OsIDHc:2, NAD-dependent isocitrate dehydrogenase c2 in Oryza sativa

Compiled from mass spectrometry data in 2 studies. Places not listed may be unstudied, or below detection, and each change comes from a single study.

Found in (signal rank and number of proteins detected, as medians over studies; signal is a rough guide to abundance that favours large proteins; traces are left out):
shoot (Oryza sativa with Rhizoctonia solani); rank 1500 of 4300 (1 study)
cultured cells; rank 1100 of 1900 (1 study)
shoot; rank 2000 of 4300 (1 study)